== Rosette leaf proteins of isoprene-emitting versus wild-type Arabidopsis thaliana under well-watered conditions ==

Leaves of Arabidopsis expressing a Eucalyptus globulus isoprene synthase were compared with wild-type leaves, with both grown with ample water. The transgene lets the plastid MEP pathway release isoprene, a volatile thought to protect leaves against heat, oxidative and drought stress. Protein was measured by label-free LC-MS/MS.

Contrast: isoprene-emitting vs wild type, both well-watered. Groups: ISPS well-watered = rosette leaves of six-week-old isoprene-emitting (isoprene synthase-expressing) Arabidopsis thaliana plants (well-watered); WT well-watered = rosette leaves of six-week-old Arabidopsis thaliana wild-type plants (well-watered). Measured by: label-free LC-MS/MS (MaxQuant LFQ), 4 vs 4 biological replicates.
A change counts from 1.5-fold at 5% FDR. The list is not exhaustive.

Of 2454 proteins compared, none was higher and 1 lower in “ISPS well-watered” than in “WT well-watered”.

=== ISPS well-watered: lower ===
gene name,protein name,factor
ARGAH2,"Arginase 2, chloroplastic/mitochondrial",2.4-fold

Arginase 2 passes the test as lower in the emitting line. Arginase diverts arginine toward ornithine, a precursor of proline and polyamines.